# Proteins of the lateral septum in alcohol-drinking male rats given vehicle (rows 1–199 of 3787)

Adult male rats drank alcohol under an intermittent-access two-bottle choice schedule for several weeks, then received repeated vehicle injections as controls for the dual GLP-1 and GIP receptor agonist tirzepatide. They were killed 24 hours after the last injection, following a full day of alcohol access, and the lateral septum was microdissected from frozen brains. The lateral septum is a forebrain relay linked to reward and motivation that carries GLP-1 receptors.

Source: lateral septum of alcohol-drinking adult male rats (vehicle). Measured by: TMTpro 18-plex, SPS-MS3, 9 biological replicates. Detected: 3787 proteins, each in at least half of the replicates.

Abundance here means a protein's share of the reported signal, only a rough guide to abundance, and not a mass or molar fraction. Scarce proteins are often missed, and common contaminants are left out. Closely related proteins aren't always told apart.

Sptan1: 10000 ppm; Dync1h1: 6400 ppm; Plec: 5500 ppm; Cltc: 5200 ppm; Plp1: 4600 ppm; Pkm: 4600 ppm; Atp5f1a: 4400 ppm; Atp1a3: 4000 ppm; Sptbn2: 3900 ppm; Nsf: 3800 ppm; Cnp: 3800 ppm; Atp5f1b: 3700 ppm; Ppia: 3700 ppm; Map1b: 3700 ppm; Map2: 3700 ppm; Mbp: 3600 ppm; Stxbp1: 3600 ppm; Macf1: 3300 ppm; Gap43: 3200 ppm; Dnm1: 3200 ppm; Glud1: 3200 ppm; Aco2: 3200 ppm; Nefm: 3100 ppm; Vdac1: 3100 ppm; Map1a: 3100 ppm.
Dpysl2: 3000 ppm; Hspa8: 3000 ppm; Got2: 3000 ppm; Ncam1: 2800 ppm; Map6: 2800 ppm; Hk1: 2800 ppm; Glul: 2600 ppm; Pgk1: 2500 ppm; Gapdh: 2500 ppm; Gpi: 2500 ppm; Mdh2: 2500 ppm; Aldoa: 2500 ppm; Syn1: 2500 ppm; Mdh1: 2400 ppm; Bsn: 2400 ppm; Eno1: 2400 ppm; Hspd1: 2400 ppm; Atp5f1c: 2300 ppm; Uchl1: 2300 ppm; Atp1a2: 2300 ppm; Myo5a: 2300 ppm; Pclo: 2200 ppm; Myh10: 2200 ppm; Synj1: 2200 ppm; Ap2a2: 2200 ppm.
Ldha: 2200 ppm; Ina: 2100 ppm; Nefl: 2100 ppm; Ywhae: 2100 ppm; Atp6v0a1: 2100 ppm; Mapt: 2000 ppm; Slc1a2: 2000 ppm; Immt: 1900 ppm; Syn2: 1900 ppm; Cfl1: 1900 ppm; Vsnl1: 1900 ppm; Cadps: 1800 ppm; Pacsin1: 1800 ppm; Ywhaz: 1800 ppm; Ldhb: 1800 ppm; Cs: 1800 ppm; Tuba1c: 1800 ppm; Tufm: 1800 ppm; Gda: 1800 ppm; Wdr1: 1700 ppm; Hba1: 1700 ppm; Ndufs1: 1700 ppm; Ap2b1: 1700 ppm; Pygb: 1700 ppm; Atp5po: 1700 ppm.
Arpc2: 1700 ppm; Tpi1: 1700 ppm; Tkt: 1700 ppm; Fasn: 1700 ppm; Cand1: 1700 ppm; Stip1: 1600 ppm; Atp1b1: 1600 ppm; Uba1: 1600 ppm; Idh3B: 1600 ppm; Ank3: 1600 ppm; Tuba4a: 1600 ppm; Pgam1: 1600 ppm; Got1: 1600 ppm; Stx1b: 1600 ppm; Hsp90aa1: 1500 ppm; Myh9: 1500 ppm; Tcp1: 1500 ppm; Anxa6: 1500 ppm; Hspa5: 1500 ppm; Opa1: 1500 ppm; Srcin1: 1500 ppm; Lrp1: 1500 ppm; Ckmt1: 1500 ppm; Syt1: 1500 ppm; Atp2a2: 1500 ppm.
Idh3a: 1500 ppm; Cox4i1: 1400 ppm; Ckb: 1400 ppm; Gnao1: 1400 ppm; Nckap1: 1400 ppm; Gfap: 1400 ppm; Vcl: 1400 ppm; Dnm1l: 1400 ppm; Atp5pb: 1400 ppm; Hsph1: 1400 ppm; Vcp: 1400 ppm; Hspa4: 1300 ppm; Hnrnpu: 1300 ppm; Ap2m1: 1300 ppm; Atp6v1c1: 1300 ppm; Vdac3: 1300 ppm; Tomm70: 1300 ppm; Acly: 1300 ppm; Tf: 1300 ppm; Calb2: 1300 ppm; Psap: 1200 ppm; Cntn1: 1200 ppm; Lrpprc: 1200 ppm; Ncdn: 1200 ppm; Septin7: 1200 ppm.
Nfasc: 1200 ppm; Gdi1: 1200 ppm; Pfkp: 1200 ppm; Sod1: 1200 ppm; Hsp90ab1: 1200 ppm; Atp1a1: 1200 ppm; Tubb3: 1200 ppm; Pdhb: 1200 ppm; Cct5: 1200 ppm; Erc2: 1200 ppm; Atp6v1b2: 1200 ppm; Calr: 1200 ppm; Nefh: 1100 ppm; Crmp1: 1100 ppm; Lmna: 1100 ppm; Taldo1: 1100 ppm; Aldh5a1: 1100 ppm; Rock2: 1100 ppm; Hspa9: 1100 ppm; Bin1: 1100 ppm; Hspe1: 1100 ppm; Cct4: 1100 ppm; Eef2: 1100 ppm; Cend1: 1100 ppm; Myh11: 1100 ppm.
Ryr2: 1100 ppm; Tnr: 1100 ppm; Septin5: 1100 ppm; Wdr7: 1100 ppm; Plcb1: 1100 ppm; P4hb: 1100 ppm; Sh3gl2: 1100 ppm; Fscn1: 1100 ppm; Syp: 1100 ppm; Ola1: 1100 ppm; Canx: 1100 ppm; Camk2a: 1000 ppm; Nf1: 1000 ppm; Amph: 1000 ppm; Prdx5: 1000 ppm; Gnb1: 1000 ppm; Asrgl1: 1000 ppm; Pi4ka: 1000 ppm; Ywhah: 1000 ppm; Slc25a5: 1000 ppm; Abat: 1000 ppm; Cacna2d1: 1000 ppm; Rab3a: 1000 ppm; Cap1: 1000 ppm; Ptk2b: 1000 ppm.
Pebp1: 1000 ppm; Cct2: 1000 ppm; Baiap2: 1000 ppm; Ctsd: 1000 ppm; Septin9: 1000 ppm; Huwe1: 1000 ppm; Pitpna: 990 ppm; Calb1: 990 ppm; Hapln1: 980 ppm; Dlat: 980 ppm; Park7: 980 ppm; Dld: 980 ppm; Ywhag: 980 ppm; Aldoc: 980 ppm; Ncl: 980 ppm; Ptprz1: 980 ppm; Prkce: 970 ppm; Pgm1: 970 ppm; Mapk1: 970 ppm; Pdcd6ip: 970 ppm; Clasp2: 960 ppm; Cit: 960 ppm; Pygm: 950 ppm; Septin11: 950 ppm.

The highest-ranked proteins are cytoskeletal and synaptic proteins such as spectrin, dynein, NSF, dynamin-1, synapsin-1, bassoon and piccolo, together with the myelin proteins PLP1, CNP and myelin basic protein. These reflect the mix of neurons and myelinated fibres in this region. Values are each protein's share of the total signal, not absolute amounts.